# Equus caballus Sodium/potassium-transporting ATPase subunit beta (ATP1B1)

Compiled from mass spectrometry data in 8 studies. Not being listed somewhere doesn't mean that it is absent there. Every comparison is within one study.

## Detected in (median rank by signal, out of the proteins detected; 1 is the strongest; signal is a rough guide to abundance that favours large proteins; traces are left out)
- yolk sac fluid — rank 56 of 660 (1 study)
- right ventricle — rank 340 of 4600 (1 study)
- articular cartilage — rank 490 of 3000 (1 study)
- endometrium — rank 450 of 2000 (1 study)
- left atrium — rank 570 of 3100 (3 studies, 370 to 1100)
- left ventricle — rank 660 of 3600 (2 studies, 270 to 1100)
- right atrium — rank 820 of 3900 (2 studies, 420 to 1200)
- superficial digital flexor tendon — rank 900 of 4600 (1 study)
- deep digital flexor tendon — rank 1000 of 3900 (1 study)
- common digital extensor tendon — rank 1200 of 3800 (1 study)
- myofibroblasts — rank 1400 of 3200 (1 study)